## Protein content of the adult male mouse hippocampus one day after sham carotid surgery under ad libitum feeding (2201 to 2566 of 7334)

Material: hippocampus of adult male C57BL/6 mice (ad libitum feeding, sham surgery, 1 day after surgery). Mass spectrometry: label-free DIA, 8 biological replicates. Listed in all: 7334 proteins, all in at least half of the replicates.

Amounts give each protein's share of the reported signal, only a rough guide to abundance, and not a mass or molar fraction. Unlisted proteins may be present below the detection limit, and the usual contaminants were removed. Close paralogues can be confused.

rank	symbol	protein name	abundance (ppm)
2201	Dctn6	Dynactin subunit 6	59
2202	Gng10	Guanine nucleotide-binding protein G(I)/G(S)/G(O) subunit gamma-10	59
2203	Cul5	Cullin-5	59
2204	Ric8a	Chaperone Ric-8A	59
2205	Cnpy2	Protein canopy homolog 2	59
2206	Grpel1	GrpE protein homolog 1, mitochondrial	59
2207	Vps11	Vacuolar protein sorting-associated protein 11 homolog	59
2208	Homer2	Homer protein homolog 2	59
2209	Scyl2	SCY1-like protein 2	59
2210	Nedd8	Ubiquitin-like protein NEDD8	59
2211	Ist1	IST1 homolog	59
2212	Isoc2a	Isochorismatase domain-containing protein 2A	59
2213	Syn3	Synapsin-3	59
2214	Crtac1	Cartilage acidic protein 1	58
2215	Chp1	Calcineurin B homologous protein 1	58
2216	Usp15	Ubiquitin carboxyl-terminal hydrolase 15	58
2217	Exoc1	Exocyst complex component 1	58
2218	C1qc	Complement C1q subcomponent subunit C	58
2219	Hkdc1	Hexokinase HKDC1	58
2220	Tbcel	Tubulin-specific chaperone cofactor E-like protein	58
2221	Mrps26	Small ribosomal subunit protein mS26	58
2222	Pde6d	Retinal rod rhodopsin-sensitive cGMP 3',5'-cyclic phosphodiesterase subunit delta	58
2223	Ociad1	OCIA domain-containing protein 1	58
2224	Lyplal1	Lysophospholipase-like protein 1	58
2225	Cpt1a	Carnitine O-palmitoyltransferase 1, liver isoform	58
2226	Rapgef4	Rap guanine nucleotide exchange factor 4	58
2227	Arhgef6	Rho guanine nucleotide exchange factor 6	58
2228	Vps13a	Intermembrane lipid transfer protein VPS13A	58
2229	Drg1	Developmentally-regulated GTP-binding protein 1	58
2230	Bzw1	eIF5-mimic protein 2	58
2231	Lactb	Serine beta-lactamase-like protein LACTB, mitochondrial	58
2232	Me2	NAD-dependent malic enzyme, mitochondrial	58
2233	Aldh18a1	Delta-1-pyrroline-5-carboxylate synthase	58
2234	Gripap1	GRIP1-associated protein 1	58
2235	Lynx1	Ly-6/neurotoxin-like protein 1	58
2236	Akt1s1	Proline-rich AKT1 substrate 1	58
2237	Dctn5	Dynactin subunit 5	57
2238	Ocrl	Inositol polyphosphate 5-phosphatase OCRL	57
2239	Entpd2	Ectonucleoside triphosphate diphosphohydrolase 2	57
2240	2310061I04Rik	RIKEN cDNA 2310061I04 gene	57
2241	Cars1	Cysteine--tRNA ligase, cytoplasmic	57
2242	Kcnip4	Kv channel-interacting protein 4	57
2243	Iscu	Iron-sulfur cluster assembly enzyme ISCU	57
2244	Tigar	Fructose-2,6-bisphosphatase TIGAR	57
2245	Rab3d	Ras-related protein Rab-3D	57
2246	Uap1l1	UDP-N-acetylhexosamine pyrophosphorylase-like protein 1	57
2247	Tln1	Talin-1	57
2248	Kcnj10	ATP-sensitive inward rectifier potassium channel 10	57
2249	Arhgef9	Rho guanine nucleotide exchange factor 9	57
2250	Ufc1	Ubiquitin-fold modifier-conjugating enzyme 1	57
2251	Ephx1	Epoxide hydrolase 1	57
2252	Dnajb4	DnaJ homolog subfamily B member 4	57
2253	Arfip2	Arfaptin-2	57
2254	L2hgdh	L-2-hydroxyglutarate dehydrogenase, mitochondrial	57
2255	Nck1	SH2/SH3 adapter protein Nck1	57
2256	Nme3	Nucleoside diphosphate kinase 3	57
2257	Sae1	SUMO-activating enzyme subunit 1	57
2258	Armc6	Armadillo repeat-containing protein 6	57
2259	Abhd10	Palmitoyl-protein thioesterase ABHD10, mitochondrial	57
2260	Anapc1	Anaphase-promoting complex subunit 1	57
2261	Mtx3	Metaxin	57
2262	Copz1	Coatomer subunit zeta-1	57
2263	Lypla1	Acyl-protein thioesterase 1	57
2264	Eif4g2	Eukaryotic translation initiation factor 4 gamma 2	57
2265	Coq7	NADPH-dependent 3-demethoxyubiquinone 3-hydroxylase, mitochondrial	56
2266	Cdv3	Protein CDV3	56
2267	Mtap	S-methyl-5'-thioadenosine phosphorylase	56
2268	Apba2	Amyloid-beta A4 precursor protein-binding family A member 2	56
2269	Ntrk3	NT-3 growth factor receptor	56
2270	Pdpk1	3-phosphoinositide-dependent protein kinase 1	56
2271	Cbx3	Chromobox protein homolog 3	56
2272	Hnrnpul1	Heterogeneous nuclear ribonucleoprotein U-like protein 1	56
2273	Ptges2	Prostaglandin E synthase 2	56
2274	Clint1	Clathrin interactor 1	56
2275	Zc2hc1a	Zinc finger C2HC domain-containing protein 1A	56
2276	S100a1	Protein S100-A1	56
2277	Pgbd5	PiggyBac transposable element-derived protein 5	56
2278	Fmnl1	Formin-like protein 1	56
2279	Hcn2	Potassium/sodium hyperpolarization-activated cyclic nucleotide-gated channel 2	56
2280	Abcf1	ATP-binding cassette sub-family F member 1	56
2281	Necab1	N-terminal EF-hand calcium-binding protein 1	56
2282	GOLGA7B	Golgin subfamily A member 7B	56
2283	Rbbp4	Histone-binding protein RBBP4	56
2284	Ubr4	E3 ubiquitin-protein ligase UBR4	56
2285	Atg7	Ubiquitin-like modifier-activating enzyme ATG7	56
2286	Gfm1	Elongation factor G, mitochondrial	56
2287	Slitrk1	SLIT and NTRK-like protein 1	56
2288	Thnsl1	Threonine synthase-like 1	56
2289	Pdcd10	Programmed cell death protein 10	56
2290	Hook3	Protein Hook homolog 3	56
2291	Iah1	Isoamyl acetate-hydrolyzing esterase 1 homolog	56
2292	Apc	Adenomatous polyposis coli protein	56
2293	Nup205	Nucleoporin 205	56
2294	Ppp6r2	Serine/threonine-protein phosphatase 6 regulatory subunit 2	56
2295	Prpsap1	Phosphoribosyl pyrophosphate synthase-associated protein 1	56
2296	Eea1	Early endosome antigen 1	56
2297	Chmp3	Charged multivesicular body protein 3	55
2298	Vwa8	von Willebrand factor A domain-containing protein 8	55
2299	Gpt	Alanine aminotransferase 1	55
2300	Txndc12	Thioredoxin domain-containing protein 12	55
2301	Aldh4a1	Delta-1-pyrroline-5-carboxylate dehydrogenase, mitochondrial	55
2302	Rdx	Radixin	55
2303	Gart	Trifunctional purine biosynthetic protein adenosine-3	55
2304	Nol3	Nucleolar protein 3	55
2305	Psme1	Proteasome activator complex subunit 1	55
2306	Dync1i2	Cytoplasmic dynein 1 intermediate chain 2	55
2307	Fkbp3	Peptidyl-prolyl cis-trans isomerase FKBP3	55
2308	Hmga1	High mobility group protein HMG-I/HMG-Y	55
2309	Hip1r	Huntingtin-interacting protein 1-related protein	55
2310	Cirbp	Cold-inducible RNA-binding protein	55
2311	Arpp19	cAMP-regulated phosphoprotein 19	55
2312	Clptm1	Putative lipid scramblase CLPTM1	55
2313	Sdhd	Succinate dehydrogenase [ubiquinone] cytochrome b small subunit, mitochondrial	55
2314	Kifbp	KIF-binding protein	55
2315	Coq6	Ubiquinone biosynthesis monooxygenase COQ6, mitochondrial	55
2316	Slirp	SRA stem-loop-interacting RNA-binding protein, mitochondrial	55
2317	Rab4a	Ras-related protein Rab-4A	55
2318	Kpna6	Importin subunit alpha-7	54
2319	Eif3j1	Eukaryotic translation initiation factor 3 subunit J-A	54
2320	Prepl	Prolyl endopeptidase-like	54
2321	Myadm	Myeloid-associated differentiation marker	54
2322	Dgkh	Diacylglycerol kinase eta	54
2323	Atat1	Alpha-tubulin N-acetyltransferase 1	54
2324	Ndufb3	NADH dehydrogenase [ubiquinone] 1 beta subcomplex subunit 3	54
2325	Map7d2	MAP7 domain-containing protein 2	54
2326	Cdc42bpb	Serine/threonine-protein kinase MRCK beta	54
2327	Mrpl23	Large ribosomal subunit protein uL23m	54
2328	Tmem263	Transmembrane protein 263	54
2329	Slc27a4	Long-chain fatty acid transport protein 4	54
2330	Ddhd2	Triacylglycerol hydrolase DDHD2	54
2331	Suclg2	Succinate--CoA ligase [GDP-forming] subunit beta, mitochondrial	54
2332	Syt17	Synaptotagmin-17	54
2333	Clic1	Chloride intracellular channel protein 1	54
2334	Tm9sf2	Transmembrane 9 superfamily member 2	54
2335	QNG1	Queuosine 5'-phosphate N-glycosylase/hydrolase	54
2336	Gucy1a2	guanylate cyclase	54
2337	Nwd2	NACHT and WD repeat domain-containing protein 2	54
2338	Vamp7	Vesicle-associated membrane protein 7	54
2339	Adcy5	Adenylate cyclase type 5	54
2340	Acin1	Apoptotic chromatin condensation inducer in the nucleus	54
2341	Kbtbd3	Kelch repeat and BTB domain-containing protein 3	54
2342	Capn5	Calpain-5	54
2343	Adcy1	Adenylate cyclase type 1	54
2344	Slc17a6	Vesicular glutamate transporter 2	54
2345	Lrrc40	Leucine-rich repeat-containing protein 40	54
2346	Wdr54	WD repeat-containing protein 54	54
2347	Amer2	APC membrane recruitment protein 2	53
2348	Pcnp	PEST proteolytic signal-containing nuclear protein	53
2349	Cpsf6	Cleavage and polyadenylation specificity factor subunit 6	53
2350	Gclm	Glutamate--cysteine ligase regulatory subunit	53
2351	Pex14	Peroxisomal membrane protein PEX14	53
2352	Chd4	Chromodomain-helicase-DNA-binding protein 4	53
2353	Hnrnph3	Heterogeneous nuclear ribonucleoprotein H3	53
2354	Rgs17	Regulator of G-protein signaling 17	53
2355	Slc1a1	Excitatory amino acid transporter 3	53
2356	Brsk1	Serine/threonine-protein kinase BRSK1	53
2357	Q9CYI0	Protein Njmu-R1	53
2358	Tcea1	Transcription elongation factor A protein 1	53
2359	Slc39a10	Zinc transporter ZIP10	53
2360	Fry	Protein furry homolog	53
2361	Ranbp9	Ran-binding protein 9	53
2362	Ptgr3	Prostaglandin reductase-3	53
2363	Eif2b4	Translation initiation factor eIF2B subunit delta	53
2364	Acads	Short-chain specific acyl-CoA dehydrogenase, mitochondrial	53
2365	Prmt8	Protein arginine N-methyltransferase 8	53
2366	Syt3	Synaptotagmin-3	53
2367	Ccdc6	Coiled-coil domain-containing protein 6	53
2368	Xpo7	Exportin-7	53
2369	Pzp	Pregnancy zone protein	53
2370	Gpc4	Glypican-4	53
2371	Tsc1	Hamartin	53
2372	Adgrl3	Adhesion G protein-coupled receptor L3	53
2373	Mrpl21	Large ribosomal subunit protein bL21m	53
2374	Ankrd34a	Ankyrin repeat domain 34A	53
2375	Chkb	Choline/ethanolamine kinase	53
2376	Agpat4	1-acyl-sn-glycerol-3-phosphate acyltransferase delta	53
2377	Rnf214	RING finger protein 214	53
2378	Myh14	Myosin-14	53
2379	Dhrs1	Dehydrogenase/reductase SDR family member 1	53
2380	Tbrg4	FAST kinase domain-containing protein 4	53
2381	Mon2	Protein MON2 homolog	52
2382	Lmtk3	Serine/threonine-protein kinase LMTK3	52
2383	Spg7	Mitochondrial inner membrane m-AAA protease component paraplegin	52
2384	Trappc8	Trafficking protein particle complex 8	52
2385	Lpcat4	Lysophospholipid acyltransferase LPCAT4	52
2386	Acy1	Aminoacylase-1	52
2387	Stx6	Syntaxin-6	52
2388	Prkag2	5'-AMP-activated protein kinase subunit gamma-2	52
2389	Slc9a1	Sodium/hydrogen exchanger 1	52
2390	Rpl35a	Large ribosomal subunit protein eL33	52
2391	Ca14	Carbonic anhydrase 14	52
2392	Sugp2	SURP and G-patch domain-containing protein 2	52
2393	Acap2	Arf-GAP with coiled-coil, ANK repeat and PH domain-containing protein 2	52
2394	Tmem121b	Transmembrane protein 121B	52
2395	Cnn3	Calponin-3	52
2396	Ube2z	Ubiquitin-conjugating enzyme E2 Z	52
2397	Cacng3	Voltage-dependent calcium channel gamma-3 subunit	52
2398	Sar1a	Small COPII coat GTPase SAR1A	52
2399	Dock9	Dedicator of cytokinesis protein 9	52
2400	D430041D05Rik	RIKEN cDNA D430041D05 gene	52
2401	Ftl1	Ferritin light chain 1	52
2402	Hdac6	Protein deacetylase HDAC6	52
2403	Cyb5a	Cytochrome b5	52
2404	Anp32e	Acidic leucine-rich nuclear phosphoprotein 32 family member E	52
2405	Nf1	Neurofibromin	52
2406	Ago2	Protein argonaute-2	52
2407	Gfus	GDP-L-fucose synthase	52
2408	Mlec	Malectin	52
2409	Mrpl12	Large ribosomal subunit protein bL12m	52
2410	Elp3	Elongator complex protein 3	52
2411	Fxyd6	FXYD domain-containing ion transport regulator 6	51
2412	Tjp2	Tight junction protein 2	51
2413	Nudt5	ADP-sugar pyrophosphatase	51
2414	Gga3	ADP-ribosylation factor-binding protein GGA3	51
2415	Cacnb1	Voltage-dependent L-type calcium channel subunit beta-1	51
2416	Akt3	RAC-gamma serine/threonine-protein kinase	51
2417	Dagla	Diacylglycerol lipase-alpha	51
2418	Spock1	Testican-1	51
2419	Magi2	Membrane-associated guanylate kinase, WW and PDZ domain-containing protein 2	51
2420	Diras1	GTP-binding protein Di-Ras1	51
2421	Rbfox1	RNA binding protein fox-1 homolog 1	51
2422	Kiaa1549	UPF0606 protein KIAA1549	51
2423	Rabgap1	Rab GTPase-activating protein 1	51
2424	Q9CYS6	Uncharacterized protein C2orf72 homolog	51
2425	Inpp5j	Phosphatidylinositol 4,5-bisphosphate 5-phosphatase A	51
2426	Ddah2	Putative hydrolase DDAH2	51
2427	Trappc2	Trafficking protein particle complex subunit 2	51
2428	Srsf10	Serine/arginine-rich splicing factor 10	51
2429	Gtf2i	General transcription factor II-I	51
2430	Slc25a25	Mitochondrial adenyl nucleotide antiporter SLC25A25	51
2431	Timm8a1	Mitochondrial import inner membrane translocase subunit Tim8 A	51
2432	Abcg2	Broad substrate specificity ATP-binding cassette transporter ABCG2	51
2433	Paip1	Polyadenylate-binding protein-interacting protein 1	51
2434	Pmpcb	Mitochondrial-processing peptidase subunit beta	51
2435	Agrn	Agrin	51
2436	Drap1	Dr1-associated corepressor	51
2437	Nrdc	Nardilysin	51
2438	Dst	Dystonin	51
2439	Sh3glb1	Endophilin-B1	51
2440	Dhx30	ATP-dependent RNA helicase DHX30	51
2441	Prdx4	Peroxiredoxin-4	51
2442	Ank1	Ankyrin-1	51
2443	Tomm40l	Mitochondrial import receptor subunit TOM40B	51
2444	Tmem256	Transmembrane protein 256	51
2445	Mrpl40	Large ribosomal subunit protein mL40	51
2446	Impdh2	Inosine-5'-monophosphate dehydrogenase 2	51
2447	Prr7	Proline-rich protein 7	51
2448	Nt5m	5'(3')-deoxyribonucleotidase, mitochondrial	51
2449	Pik3c3	Phosphatidylinositol 3-kinase catalytic subunit type 3	51
2450	Dock10	Dedicator of cytokinesis protein 10	51
2451	Gcat	2-amino-3-ketobutyrate coenzyme A ligase, mitochondrial	51
2452	Usp8	Ubiquitin carboxyl-terminal hydrolase 8	51
2453	Atxn2l	Ataxin-2-like protein	51
2454	Carmil2	Capping protein, Arp2/3 and myosin-I linker protein 2	50
2455	Q8C3W1	Uncharacterized protein C1orf198 homolog	50
2456	Sdcbp	Syntenin-1	50
2457	Slc27a1	Long-chain fatty acid transport protein 1	50
2458	Hectd3	E3 ubiquitin-protein ligase HECTD3	50
2459	Hpx	Hemopexin	50
2460	Dhrs7b	Dehydrogenase/reductase SDR family member 7B	50
2461	Aarsd1	Alanyl-tRNA editing protein Aarsd1	50
2462	Mfsd4a	Major facilitator superfamily domain-containing protein 4A	50
2463	Cyld	Ubiquitin carboxyl-terminal hydrolase CYLD	50
2464	Tnpo3	Transportin-3	50
2465	Lzic	Protein LZIC	50
2466	Gabra3	Gamma-aminobutyric acid receptor subunit alpha-3	50
2467	Ckap4	Cytoskeleton-associated protein 4	50
2468	Ppp1r11	E3 ubiquitin-protein ligase PPP1R11	50
2469	Denr	Density-regulated protein	50
2470	Abraxas2	BRISC complex subunit Abraxas 2	50
2471	Xpo5	Exportin-5	50
2472	Slc25a46	Mitochondrial outer membrane protein SLC25A46	50
2473	Clpp	ATP-dependent Clp protease proteolytic subunit, mitochondrial	50
2474	Nsdhl	Sterol-4-alpha-carboxylate 3-dehydrogenase, decarboxylating	50
2475	Atg2a	Autophagy-related protein 2 homolog A	50
2476	Flad1	FAD synthase	50
2477	Nrxn2	Neurexin-2	50
2478	Lrrc8a	Volume-regulated anion channel subunit LRRC8A	50
2479	Prodh	Proline dehydrogenase 1, mitochondrial	50
2480	Wipi2	WD repeat domain phosphoinositide-interacting protein 2	50
2481	Ech1	Delta(3,5)-Delta(2,4)-dienoyl-CoA isomerase, mitochondrial	50
2482	Srpk2	SRSF protein kinase 2	50
2483	Snx6	Sorting nexin-6	50
2484	Csnk1d	Casein kinase I isoform delta	50
2485	Elp1	Elongator complex protein 1	50
2486	Ttc9b	Tetratricopeptide repeat protein 9B	50
2487	Eif3i	Eukaryotic translation initiation factor 3 subunit I	50
2488	Brinp1	BMP/retinoic acid-inducible neural-specific protein 1	50
2489	Tp53bp1	TP53-binding protein 1	50
2490	Mrpl16	Large ribosomal subunit protein uL16m	50
2491	Ttc8	Tetratricopeptide repeat protein 8	50
2492	Nectin1	Nectin-1	50
2493	Hexa	Beta-hexosaminidase subunit alpha	50
2494	Cacng2	Voltage-dependent calcium channel gamma-2 subunit	49
2495	Lamc1	Laminin subunit gamma-1	49
2496	Vps18	Vacuolar protein sorting-associated protein 18 homolog	49
2497	Calcoco1	Calcium-binding and coiled-coil domain-containing protein 1	49
2498	Nit1	Deaminated glutathione amidase	49
2499	Ace	Angiotensin-converting enzyme	49
2500	Wipf2	WAS/WASL-interacting protein family member 2	49
2501	Ggps1	Geranylgeranyl pyrophosphate synthase	49
2502	Mettl26	Methyltransferase-like 26	49
2503	Smad2	Mothers against decapentaplegic homolog 2	49
2504	Tbcc	Tubulin-specific chaperone C	49
2505	Vps41	Vacuolar protein sorting-associated protein 41 homolog	49
2506	Sdc4	Syndecan-4	49
2507	Plcb4	1-phosphatidylinositol 4,5-bisphosphate phosphodiesterase	49
2508	Cacnb3	Voltage-dependent L-type calcium channel subunit beta-3	49
2509	Vps28	Vacuolar protein sorting-associated protein 28 homolog	49
2510	Fbl	rRNA 2'-O-methyltransferase fibrillarin	49
2511	Q91V76	Ester hydrolase C11orf54 homolog	49
2512	Kcnj4	Inward rectifier potassium channel 4	49
2513	Nlgn1	Neuroligin-1	49
2514	Ubxn7	UBX domain-containing protein 7	49
2515	Arfgef2	Brefeldin A-inhibited guanine nucleotide-exchange protein 2	48
2516	Nat14	Probable N-acetyltransferase 14	48
2517	Prickle2	Prickle-like protein 2	48
2518	Fam169a	Soluble lamin-associated protein of 75 kDa	48
2519	Srrm2	Serine/arginine repetitive matrix protein 2	48
2520	Raly	RNA-binding protein Raly	48
2521	Cygb	Cytoglobin	48
2522	Jpt1	Jupiter microtubule associated homolog 1	48
2523	Specc1	Cytospin-B	48
2524	Lamtor3	Ragulator complex protein LAMTOR3	48
2525	Agfg2	Arf-GAP domain and FG repeat-containing protein 2	48
2526	Slc25a10	Mitochondrial dicarboxylate carrier	48
2527	Tjp1	Tight junction protein 1	48
2528	Mtdh	Protein LYRIC	48
2529	Ttc1	Tetratricopeptide repeat protein 1	48
2530	Cul1	Cullin-1	48
2531	Rab11fip5	Rab11 family-interacting protein 5	48
2532	Camsap3	Calmodulin-regulated spectrin-associated protein 3	48
2533	Mrps34	Small ribosomal subunit protein mS34	48
2534	Stk32c	Serine/threonine-protein kinase 32C	48
2535	Kpna4	Importin subunit alpha-3	48
2536	Cbs	Cystathionine beta-synthase	48
2537	Gnpda2	Glucosamine-6-phosphate deaminase 2	48
2538	Osbpl2	Oxysterol-binding protein-related protein 2	48
2539	Ptcd2	Pentatricopeptide repeat-containing protein 2, mitochondrial	48
2540	Tenm2	Teneurin-2	48
2541	Cox15	Heme A synthase COX15	48
2542	Cpne5	Copine-5	48
2543	Cacna2d2	Voltage-dependent calcium channel subunit alpha-2/delta-2	48
2544	RtcA	RNA 3'-terminal phosphate cyclase	48
2545	Dnaja4	DnaJ homolog subfamily A member 4	48
2546	Uchl5	Ubiquitin carboxyl-terminal hydrolase isozyme L5	48
2547	Snrpa1	U2 small nuclear ribonucleoprotein A'	48
2548	Scarb2	Lysosome membrane protein 2	48
2549	Nup88	Nuclear pore complex protein Nup88	48
2550	Srsf11	Serine and arginine-rich splicing factor 11	48
2551	Mtmr6	Phosphatidylinositol-3,5-bisphosphate 3-phosphatase MTMR6	48
2552	Nav1	Neuron navigator 1	48
2553	Hmgcs1	Hydroxymethylglutaryl-CoA synthase, cytoplasmic	48
2554	Serpina1c	Alpha-1-antitrypsin 1-3	48
2555	Fmn2	Formin-2	48
2556	Ptpn5	Tyrosine-protein phosphatase non-receptor type 5	48
2557	Kit	Mast/stem cell growth factor receptor Kit	47
2558	Trim32	E3 ubiquitin-protein ligase TRIM32	47
2559	Larp1	La-related protein 1	47
2560	Alyref	THO complex subunit 4	47
2561	Vps25	Vacuolar protein-sorting-associated protein 25	47
2562	Tagln2	Transgelin-2	47
2563	Rilpl1	RILP-like protein 1	47
2564	Tagln	Transgelin	47
2565	Ddc	Aromatic-L-amino-acid decarboxylase	47
2566	Maneal	Glycoprotein endo-alpha-1,2-mannosidase-like protein	47